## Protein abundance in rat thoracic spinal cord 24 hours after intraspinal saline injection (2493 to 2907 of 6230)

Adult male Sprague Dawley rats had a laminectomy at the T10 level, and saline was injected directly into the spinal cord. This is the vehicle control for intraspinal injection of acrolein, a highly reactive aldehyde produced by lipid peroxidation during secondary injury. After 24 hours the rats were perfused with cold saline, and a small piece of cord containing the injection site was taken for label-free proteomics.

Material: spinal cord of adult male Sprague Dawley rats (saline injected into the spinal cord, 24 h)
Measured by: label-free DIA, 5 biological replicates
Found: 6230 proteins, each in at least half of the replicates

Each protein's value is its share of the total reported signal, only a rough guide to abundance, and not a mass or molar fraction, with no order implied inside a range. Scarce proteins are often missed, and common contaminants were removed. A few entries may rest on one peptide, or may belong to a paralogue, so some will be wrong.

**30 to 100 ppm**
RIKEN cDNA 6430548M08 gene like (6430548M08Rikl); Large ribosomal subunit protein eL28 (AABR07016623.1); ATP-binding cassette sub-family D member 2 (Abcd2); sn-1-specific diacylglycerol lipase ABHD11 (Abhd11); Actin-binding LIM protein 1 (Ablim1); Costars family protein ABRACL (Abracl); Acyl-CoA dehydrogenase family member 11 (Acad11); Acyl-CoA thioesterase 13 (Acot13); Adenylate cyclase type 2 (Adcy2); Pituitary adenylate cyclase-activating polypeptide type I receptor (Adcyap1r1); ADP-ribosylhydrolase ARH3 (Adprs); Proteasomal ubiquitin receptor ADRM1 (Adrm1); Protein argonaute-2 (Ago2); Aldo-keto reductase family 1, member B8 (Akr1b10); Retinal dehydrogenase 2 (Aldh1a2); Alkaline phosphatase, tissue-nonspecific isozyme (Alpl); Aly/REF export factor (Alyref); AMP deaminase 3 (Ampd3); Aminomethyltransferase (Amt); Anoctamin (Ano10); Adaptor related protein complex 3 subunit sigma 1 (Ap3s1); Amyloid beta precursor like protein 1 (Aplp1); Adaptor protein, phosphotyrosine interacting with PH domain and leucine zipper 1 (Appl1); ADP-ribosylation factor GTPase-activating protein 3 (Arfgap3); Brefeldin A-inhibited guanine nucleotide-exchange protein 2 (Arfgef2); Rho GTPase-activating protein 44 (Arhgap44); Rho GTPase activating protein 5 (Arhgap5); Armadillo repeat-containing protein 1 (Armc1); NAD(P)(+)--arginine ADP-ribosyltransferase (Art3).
Asparagine synthetase [glutamine-hydrolyzing] (Asns); Autophagy related 2A (Atg2a); Autophagy protein 5 (Atg5); ATP synthase peripheral stalk subunit F6, mitochondrial (Atp5pf); Lipid droplet-regulating VLDL assembly factor AUP1 (Aup1); Beta-2-microglobulin (B2m); Bcl2-associated agonist of cell death (Bad); 2-oxoisovalerate dehydrogenase subunit alpha, mitochondrial (Bckdha); BolA family member 3 (Bola3); BLOC-1-related complex subunit 5 (Borcs5); BRICK1 subunit of SCAR/WAVE actin nucleating complex (Brk1); Calbindin (Calb1); Calumenin (Calu); Calmodulin regulated spectrin-associated protein family, member 3 (Camsap3); Adenylyl cyclase-associated protein 2 (Cap2); Calpain-1 catalytic subunit (Capn1); Calpain-5 (Capn5); Caprin-1 (Caprin1); Caveolin-1 (Cav1); Cell cycle and apoptosis regulator 2 (Ccar2); Coiled-coil domain containing 6 (Ccdc6); Coiled-coil domain containing 92 (Ccdc92); Cd2 (cytoplasmic tail) binding protein 2 (Cd2bp2); CD82 antigen (Cd82); Cell division cycle 16 (Cdc16); Serine/threonine-protein kinase MRCK beta (Cdc42bpb); Centrosomal protein 170B (Cep170b); Charged multivesicular body protein 3 (Chmp3); Charged multivesicular body protein 5 (Chmp5).
Cysteine and histidine-rich domain-containing protein 1 (Chordc1); Anamorsin (Ciapin1); Cold-inducible RNA-binding protein (Cirbp); CDGSH iron sulfur domain 3 (Cisd3); Cytoskeleton-associated protein 4 (Ckap4); Chloride channel CLIC-like protein 1 (Clcc1); H(+)/Cl(-) exchange transporter 3 (Clcn3); H(+)/Cl(-) exchange transporter 7 (Clcn7); Clathrin interactor 1 (Clint1); CLN6, transmembrane ER protein (Cln6); CCR4-NOT transcription complex, subunit 1 (Cnot1); Canopy FGF signaling regulator 2 (Cnpy2); Conserved oligomeric Golgi complex subunit 3 (Cog3); Collagen type XVIII alpha 1 chain (Col18a1); Catechol-O-methyltransferase domain containing 1 (Comtd1); NADPH-dependent 3-demethoxyubiquinone 3-hydroxylase, mitochondrial (Coq7); Ubiquinone biosynthesis protein COQ9, mitochondrial (Coq9); Coronin (Coro2b); Coronin-6 (Coro6); Copine-1 (Cpne1); Copine 3 (Cpne3); Carboxypeptidase Q (Cpq); Complement component receptor 1-like protein (Cr1l); Cold shock domain-containing protein E1 (Csde1); Casein kinase II subunit alpha (Csnk2a2); Chondroitin sulfate proteoglycan 4 (Cspg4); Catenin delta 1 (Ctnnd1); CTP synthase (Ctps1); CTP synthase 2 (Ctps2).
Cullin-7 (Cul7); Homeobox protein cut-like 1 (Cux1); Cytochrome b-245 chaperone 1 (Cybc1); Plasma membrane ascorbate-dependent reductase CYBRD1 (Cybrd1); CXXC motif containing zinc binding protein (Czib); D-2-hydroxyglutarate dehydrogenase, mitochondrial (D2hgdh); Dishevelled associated activator of morphogenesis 1 (Daam1); L-xylulose reductase (Dcxr); Aromatic-L-amino-acid decarboxylase (Ddc); DEAD-box helicase 17 (Ddx17); Sphingolipid delta(4)-desaturase DES1 (Degs1); Density-regulated protein (Denr); 7-dehydrocholesterol reductase (Dhcr7); Deoxyhypusine synthase (Dhps); Dehydrogenase/reductase SDR family member 4 (Dhrs4); Dehydrogenase/reductase 7 (Dhrs7); Disks large-associated protein 4 (Dlgap4); DnaJ heat shock protein family (Hsp40) member A3 (Dnaja3); DnaJ (Hsp40) homolog, subfamily A, member 4 (Dnaja4); Dynein axonemal light chain 1 (Dnal1); Inactive dipeptidyl peptidase 10 (Dpp10); Dual serine/threonine and tyrosine protein kinase (Dstyk); Dysferlin (Dysf); Translation initiation factor eIF2B subunit epsilon (Eif2b5); Eukaryotic translation initiation factor 3 subunit E (Eif3e); Eukaryotic translation initiation factor 3 subunit F (Eif3f); Eukaryotic translation initiation factor 3 subunit J (Eif3j); Engulfment and cell motility 1 (Elmo1); Elongator complex protein 1 (Elp1).
ER membrane protein complex subunit 8 (Emc8); Emerin (Emd); Alpha-endosulfine (Ensa); Peroxisomal biogenesis factor 19 (ENSRNOG00000067472); T-complex protein 1 subunit eta (ENSRNOG00000068574); Nuclear-export cofactor Arc1-like N-terminal domain-containing protein (ENSRNOG00000070167); Laforin (Epm2a); Epsin-2 (Epn2); Epidermal growth factor receptor pathway substrate 15 (Eps15); Erbb2 interacting protein (Erbin); ERO1-like protein alpha (Ero1a); Endoplasmic reticulum resident protein 44 (Erp44); Eukaryotic peptide chain release factor subunit 1 (Etf1); Eva-1 homolog A, regulator of programmed cell death (Eva1a); Exocyst complex component 1 (Exoc1); Exocyst complex component 8 (Exoc8); Exo/endonuclease G (Exog); FAS-associated factor 2 (Faf2); FERM, ARHGEF and pleckstrin domain-containing protein 1 (Farp1); Fibrillin 1 (Fbn1); F-box protein 41 (Fbxo41); Fucose kinase (Fcsk); Peptidyl-prolyl cis-trans isomerase FKBP1B (Fkbp1b); Formin-like 1 (Fmnl1); protein-ribulosamine 3-kinase (Fn3k); Protein farnesyltransferase subunit beta (Fntb); FRY microtubule binding protein (Fry); Gamma-aminobutyric acid receptor subunit alpha-3 (Gabra3); Galactose mutarotase (Galm).
Polypeptide N-acetylgalactosaminyltransferase (Galnt2); Gigaxonin (Gan); Glyceraldehyde-3-phosphate dehydrogenase, pseudogene 1 (Gapdh-ps1); Golgi brefeldin A resistant guanine nucleotide exchange factor 1 (Gbf1); Ribosome-releasing factor 2, mitochondrial (Gfm2); Glutathione hydrolase 1 proenzyme (Ggt1); Gap junction beta-1 protein (Gjb1); Beta-galactosidase (Glb1); Glutaredoxin-1 (Glrx); Glutaredoxin 5 (Glrx5); Ganglioside GM2 activator (Gm2a); Golgi reassembly-stacking protein 1 (Gorasp1); Golgi SNAP receptor complex member 2 (Gosr2); Glypican-1 (Gpc1); Prosaposin receptor GPR37 (Gpr37); G protein-coupled receptor, class C, group 5, member B (Gprc5b); Glyoxylate and hydroxypyruvate reductase (Grhpr); Glutamate receptor 3 (Gria3); Glutathione S-transferase Mu 2 (Gstm2); Guanylate cyclase soluble subunit alpha-2 (Gucy1a2); glycerol kinase (Gykl1); Histone H1.5 (H1-5); Protein deacetylase HDAC6 (Hdac6); Hepatoma-derived growth factor (Hdgf); Haloacid dehalogenase-like hydrolase domain-containing protein 3 (Hdhd3); HID1 domain containing (Hid1); Holocarboxylase synthetase (Hlcs); Heterogeneous nuclear ribonucleoprotein D-like (Hnrnpdl); Heterogeneous nuclear ribonucleoprotein R (Hnrnpr).
Neuron-specific calcium-binding protein hippocalcin (Hpca); Hsp70-binding protein 1 (Hspbp1); Huntingtin (Htt); Insulin-degrading enzyme (Ide); Isopentenyl-diphosphate Delta-isomerase 1 (Idi1); Immediate early response 3-interacting protein 1 (Ier3ip1); Interferon-induced transmembrane protein 3 (ifitm3); Ig gamma-2A chain C region (Igg-2a); Scaffold protein ILK (Ilk); Importin 4 (Ipo4); IQ motif containing GTPase activating protein 1 (Iqgap1); Integral membrane protein 2B (Itm2b); Junctional adhesion molecule 2 (Jam2); Jupiter microtubule associated homolog 2 (Jpt2); KN motif and ankyrin repeat domains 4 (Kank4); Lysine--tRNA ligase (Kars1); KIF-binding protein (Kifbp); Kelch-like protein 22 (Klhl22); Protein LBH (Lbh); Galectin-8 (Lgals8); Leucine-rich repeat LGI family, member 2 (Lgi2); Hormone-sensitive lipase (Lipe); Lysophosphatidic acid receptor 1 (Lpar1); Lysophospholipid acyltransferase 5 (Lpcat3); Leucine-rich repeat-containing protein 57 (Lrrc57); Volume-regulated anion channel subunit LRRC8A (Lrrc8a); LSM6 homolog, U6 small nuclear RNA and mRNA degradation associated like 1 (Lsm6); Leucine zipper protein 1 (Luzp1); Acyl-protein thioesterase 1 (Lypla1).
MARCKS-related protein (Marcksl1); Serine/threonine-protein kinase MARK2 (Mark2); Metallo-beta-lactamase domain containing 2 (Mblac2); Magnesium-dependent phosphatase 1 (Mdp1); LRP chaperone MESD (Mesd); Mitofusin-2 (Mfn2); Calcium uptake protein 1, mitochondrial (Micu1); Modulator of VRAC current 1 (Mlc1); Mortality factor 4-like protein 1 (Morf4l1); Methylthioribose-1-phosphate isomerase (Mri1); Mitochondrial ribosomal protein L12 (Mrpl12); Large ribosomal subunit protein bL19m (Mrpl19); Large ribosomal subunit protein mL43 (Mrpl43); Mitochondrial ribosomal protein S17 (Mrps17); Mitochondrial ribosomal protein S27 (Mrps27); Musashi RNA-binding protein 2 (Msi2); Cytochrome c oxidase subunit 3 (Mt-co3); phosphatidylinositol-3,5-bisphosphate 3-phosphatase (Mtmr1); Myotubularin related protein 9 (Mtmr9); Metaxin-1 (Mtx1); Myelin expression factor 2 (Myef2); Myosin-4 (Myh4); N-alpha-acetyltransferase 25, NatB auxiliary subunit (Naa25); NAD kinase 2, mitochondrial (Nadk2); N-acyl-phosphatidylethanolamine-hydrolyzing phospholipase D (Napepld); Neutral cholesterol ester hydrolase 1 (Nceh1); Nuclear receptor coactivator 7 (Ncoa7); Neuronal calcium sensor 1 (Ncs1); Nuclear distribution protein nudE-like 1 (Ndel1).
Complex I intermediate-associated protein 30, mitochondrial (Ndufaf1); NADH dehydrogenase [ubiquinone] flavoprotein 3, mitochondrial (Ndufv3); N-terminal EF-hand calcium-binding protein 2 (Necab2); E3 ubiquitin-protein ligase NEDD4 (Nedd4); Na(+)/H(+) exchange regulatory cofactor NHE-RF1 (Nherf1); Protein Niban 2 (Niban2); Glycylpeptide N-tetradecanoyltransferase (Nmt2); Nodal modulator 1 (Nomo1); NPC intracellular cholesterol transporter 2 (Npc2); Neuronal pentraxin-1 (Nptx1); Sterol-4-alpha-carboxylate 3-dehydrogenase, decarboxylating (Nsdhl); 5'-nucleotidase, cytosolic IA (Nt5c1a); Cytosolic purine 5'-nucleotidase (Nt5c2); 5'-nucleotidase domain containing 3 (Nt5dc3); Negative regulator of ubiquitin-like proteins 1 (Nub1); Nuclear ubiquitous casein and cyclin-dependent kinase substrate 1 (Nucks1); U8 snoRNA-decapping enzyme (Nudt16); Cleavage and polyadenylation specificity factor subunit 5 (Nudt21); Nucleoredoxin (Nxn); OCIA domain-containing protein 1 (Ociad1); Protein odr-4 homolog (Odr4); Outer mitochondrial membrane lipid metabolism regulator OPA3 (Opa3); Alpha-1-acid glycoprotein (Orm1); T-kininogen 2 (P08932); Polyamine oxidase (Paox); Pre-B-cell leukemia transcription factor-interacting protein 1 (Pbxip1); Poly(rC) binding protein 3 (Pcbp3); Pcyox1l protein (Pcyox1l); 28 kDa heat- and acid-stable phosphoprotein (Pdap1).
Programmed cell death protein 10 (Pdcd10); cGMP-dependent 3',5'-cyclic phosphodiesterase (Pde2a); 3',5'-cyclic-AMP phosphodiesterase 4B (Pde4b); Retinal rod rhodopsin-sensitive cGMP 3',5'-cyclic phosphodiesterase subunit delta (Pde6d); Sister chromatid cohesion protein PDS5 homolog B (Pds5b); Peroxisomal trans-2-enoyl-CoA reductase (Pecr); Peroxisomal ATPase PEX1 (Pex1); Peroxisomal targeting signal 1 receptor (Pex5); Phosphorylase b kinase gamma catalytic chain, liver/testis isoform (Phkg2); Phosphoinositide 3-kinase regulatory subunit 4 (Pik3r4); 1-phosphatidylinositol-3-phosphate 5-kinase (Pikfyve); Phosphatidylinositol 5-phosphate 4-kinase type-2 beta (Pip4k2b); Phosphatidylserine decarboxylase proenzyme, mitochondrial (Pisd); Phosphatidylinositol transfer protein, cytoplasmic 1 (Pitpnc1); Phosphatidylinositol transfer protein, membrane-associated 2 (Pitpnm2); Pitrilysin metalloproteinase 1 (Pitrm1); Serine/threonine-protein kinase N1 (Pkn1); Phosphatidylinositol-specific phospholipase C, X domain containing 3 (Plcxd3); Plasminogen receptor (KT) (Plgrkt); Plexin A4 (Plxna4); Liprin-alpha-3 (Ppfia3); Peptidyl-prolyl cis-trans isomerase F, mitochondrial (Ppif); Peptidyl-prolyl cis-trans isomerase-like 3 (Ppil3); Protein phosphatase 1H (Ppm1h); Serine/threonine-protein phosphatase 2A 56 kDa regulatory subunit beta isoform (Ppp2r5b); Protein phosphatase 6, regulatory subunit 2 (Ppp6r2); Guanine nucleotide-exchange factor SEC12 (Preb); cAMP-dependent protein kinase catalytic subunit alpha (Prkaca); Protein kinase C alpha type (Prkca).
Protein arginine N-methyltransferase 1 (Prmt1); Phosphoribosyl transferase domain containing 1 (Prtfdc1); Proteasome (Prosome, macropain) 26S subunit, non-ATPase, 3 (Psmd3); 26S proteasome non-ATPase regulatory subunit 8 (Psmd8); Polypyrimidine tract-binding protein 1 (Ptbp1); Receptor-type tyrosine-protein phosphatase alpha (Ptpra); Pituitary tumor-transforming gene 1 protein-interacting protein (Pttg1ip); Poly(U)-binding-splicing factor PUF60 (Puf60); Parvalbumin alpha (Pvalb); Pyrroline-5-carboxylate reductase 2 (Pycr2); Pyridine nucleotide-disulfide oxidoreductase domain-containing protein 2 (Pyroxd2); RAB11 family interacting protein 5 (Rab11fip5); RAB24, member RAS oncogene family (Rab24); Ras-related protein Rab-3B (Rab3b); Rab3 GTPase-activating protein catalytic subunit (Rab3gap1); Geranylgeranyl transferase type-2 subunit beta (Rabggtb); mRNA export factor (Rae1); RALY heterogeneous nuclear ribonucleoprotein (Raly); RAN binding protein 3 (Ranbp3); Ras-specific guanine nucleotide-releasing factor 1 (Rasgrf1); Histone-binding protein RBBP7 (Rbbp7); Ribokinase (Rbks); RNA-binding motif protein, X chromosome retrogene-like (Rbmxrtl); Calcipressin-2 (Rcan2); RCC1 and BTB domain containing protein 1 (Rcbtb1); Retinol dehydrogenase 11 (Rdh11); RIMS-binding protein 2 (Rimbp2); N-acetylaspartylglutamate synthase (Rimkla); Ribosomal protein L10, pseudogene 14 (Rpl10-ps14).
Large ribosomal subunit protein uL13 (Rpl13a); Large ribosomal subunit protein eL15 (Rpl15); Large ribosomal subunit protein uL15 (Rpl27a); Large ribosomal subunit protein uL29 (Rpl35); Small ribosomal subunit protein uS17 (Rps11); Ribosomal protein S6 kinase (Rps6ka3); Ras-related GTP-binding protein B (RragB); Ribosomal L1 domain-containing protein 1 (Rsl1d1); Reticulon 4 interacting protein 1 (Rtn4ip1); RuvB-like 1 (Ruvbl1); Sodium channel protein type 2 subunit alpha (Scn2a); Protein sel-1 homolog 1 (Sel1l); Semaphorin-3A (Sema3a); Semaphorin 7A (John Milton Hagen blood group) (Sema7a); SERPINE1 mRNA-binding protein 1 (Serbp1); Serine protease inhibitor A3K (Serpina3k); Splicing factor 3A subunit 1 (Sf3a1); Splicing factor 3b, subunit 2 (Sf3b2); Nucleotide exchange factor SIL1 (Sil1); Signal-induced proliferation-associated 1-like protein 2 (Sipa1l2); Amino acid transporter (Slc1a4); Sodium-dependent phosphate transporter 2 (Slc20a2); Solute carrier family 25 member 36 (Slc25a36); Proton-coupled zinc antiporter SLC30A1 (Slc30a1); Proton-coupled zinc antiporter SLC30A9, mitochondrial (Slc30a9); Sodium-coupled neutral amino acid symporter 2 (Slc38a2); Sodium-coupled neutral amino acid transporter 3 (Slc38a3); Sorbin and SH3 domain containing 3 (Sorbs3); Signal peptidase complex subunit 2 (Spcs2).
Sparc/osteonectin, cwcv and kazal like domains proteoglycan 1 (Spock1); Proto-oncogene tyrosine-protein kinase Src (Src); SLIT-ROBO Rho GTPase-activating protein 2 (Srgap2); Serine and arginine rich splicing factor 10 (Srsf10); Single-stranded DNA-binding protein, mitochondrial (Ssbp1); Translocon-associated protein subunit delta (Ssr4); Signal transducer and activator of transcription 3 (Stat3); dolichyl-diphosphooligosaccharide--protein glycotransferase (Stt3b); Syntaxin-7 (Stx7); Activated RNA polymerase II transcriptional coactivator p15 (Sub1); ATP-dependent RNA helicase SUPV3L1, mitochondrial (Supv3l1); Synaptic vesicle 2-related protein (Svop); Synaptotagmin-12 (Syt12); Phosphatidate cytidylyltransferase, mitochondrial (Tamm41); TBC1 domain family, member 10b (Tbc1d10b); TBC1 domain containing kinase (Tbck); Transcription factor A, mitochondrial (Tfam); Protein THEM6 (Them6); THUMP domain containing 1 (Thumpd1); Mitochondrial import inner membrane translocase subunit Tim22 (Timm22); Mitochondrial import inner membrane translocase subunit Tim8 A (Timm8a); Tubulointerstitial nephritis antigen-like (Tinagl1); Triokinase/FMN cyclase (Tkfc); Transmembrane protein 11, mitochondrial (Tmem11); Transmembrane protein 126A (Tmem126a); Transmembrane protein 33 (Tmem33); Thioredoxin-related transmembrane protein 1 (Tmx1); Thioredoxin-related transmembrane protein 4 (Tmx4); Target of myb1 membrane trafficking protein (Tom1).
Tumor protein p53 binding protein 1 (Tp53bp1); TNF receptor-associated factor (Traf3); Trafficking protein particle complex subunit 10 (Trappc10); Trafficking protein particle complex subunit 8 (Trappc8); Trafficking protein particle complex subunit 9 (Trappc9); Triple functional domain protein (Trio); E3 ubiquitin-protein ligase TRIP12 (Trip12); Transient receptor potential cation channel, subfamily M, member 3 (Trpm3); Thiosulfate sulfurtransferase like domain containing 3 (Tstd3); Tetratricopeptide repeat protein 38 (Ttc38); Tubulin tyrosine ligase like 12 (Ttll12); Transthyretin (Ttr); protein disulfide-isomerase (Txndc5); N-terminal amino-acid N(alpha)-acetyltransferase NatA (Txnl4a); Ubiquitin associated and SH3 domain containing, B (Ubash3b); Ubiquilin-1 (Ubqln1); E3 ubiquitin-protein ligase (Ubr3); Ubiquinol-cytochrome-c reductase complex assembly factor 2 (Uqcc2); Ubiquitin carboxyl-terminal hydrolase 12 (Usp12); ubiquitinyl hydrolase 1 (Usp8); Vasodilator-stimulated phosphoprotein (Vasp); Deubiquitinating protein VCPIP1 (Vcpip1); Vitamin K epoxide reductase complex subunit 1-like protein 1 (Vkorc1l1); Vacuolar protein sorting 13 homolog C (Vps13c); Vacuolar protein sorting-associated protein 18 homolog (Vps18); Vacuolar protein-sorting-associated protein 25 (Vps25); VPS26 endosomal protein sorting factor C (Vps26c); WD repeat-containing protein 37 (Wdr37); WD repeat domain 54 (Wdr54).
Methylosome protein WDR77 (Wdr77); WD repeat domain 82 (Wdr82); WD repeat-containing protein 91 (Wdr91); Exportin-1 (Xpo1); Exportin 5 (Xpo5); X-ray repair cross complementing 6 (Xrcc6); Tyrosine-protein kinase Yes (Yes1); Zinc ribbon domain containing 2 (Znrd2); Zyxin (Zyx).